**FBXO9 F-box protein 9 in Chlorocebus sabaeus**

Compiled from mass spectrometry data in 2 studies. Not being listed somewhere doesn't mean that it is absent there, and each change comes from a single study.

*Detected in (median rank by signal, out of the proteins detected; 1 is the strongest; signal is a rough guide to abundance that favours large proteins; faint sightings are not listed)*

* Vero E6 cells (Chlorocebus sabaeus with Severe acute respiratory syndrome coronavirus 2): rank 4100 of 6100 (1 study)
* Vero E6 cells: rank 4100 of 6100 (1 study)
* COS-7 cells: rank 4900 of 7900 (1 study)